Bos taurus XRCC1, X-ray repair cross complementing 1 [A0A3Q1N177]

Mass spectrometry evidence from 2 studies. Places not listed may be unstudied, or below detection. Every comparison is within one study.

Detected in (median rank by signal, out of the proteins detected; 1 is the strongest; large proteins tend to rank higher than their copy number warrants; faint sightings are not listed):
* myoblasts	#2900 of 4800 (1 study)
* testis	#2800 of 4400 (1 study)

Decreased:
* primary bovine myoblast lines derived from skeletal muscle and expanded in culture | conventional differentiation medium vs undifferentiated myoblasts in myoblast medium | 1.4-fold (n=2)